Cricetulus griseus I79_003771, Transformation related protein 53 binding protein 1

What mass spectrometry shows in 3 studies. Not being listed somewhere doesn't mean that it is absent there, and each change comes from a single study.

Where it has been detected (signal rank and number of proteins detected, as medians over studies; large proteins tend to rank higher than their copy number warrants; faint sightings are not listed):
CHO-K1GS cells: rank 520 of 4700 (1 study)
CHO-K1 cells: rank 1400 of 4400 (3 studies, 240 to 1600)

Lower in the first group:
non-antibody-producing CHO-K1GS cells grown in shake-flask culture | stationary phase (168 h) vs exponential growth phase (96 h) | 1.6x (n=4)